V-type proton ATPase catalytic subunit A (ATP6V1A) in Gallus gallus

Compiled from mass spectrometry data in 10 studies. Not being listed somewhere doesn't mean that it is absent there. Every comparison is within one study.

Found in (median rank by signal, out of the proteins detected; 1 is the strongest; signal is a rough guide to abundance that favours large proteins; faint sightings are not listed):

  brain | #330 of 6300 (1 study)
  midbrain | #340 of 5800 (1 study)
  liver | #480 of 3300 (2 studies, 420 to 540)
  chondrogenic micromass culture | #720 of 5900 (1 study)
  bursa of Fabricius (Gallus gallus with Reticuloendotheliosis virus) | #850 of 5600 (1 study)
  embryonic fibroblasts | #680 of 2300 (1 study)
  skeletal muscle | #550 of 1000 (1 study)
  DT40 cells | #1200 of 5100 (2 studies, 1200 to 1300)

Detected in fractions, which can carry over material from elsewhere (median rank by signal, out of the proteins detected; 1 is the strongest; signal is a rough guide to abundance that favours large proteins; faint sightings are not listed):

  pectoralis major muscle, sarcoplasmic reticulum | #310 of 1700 (1 study)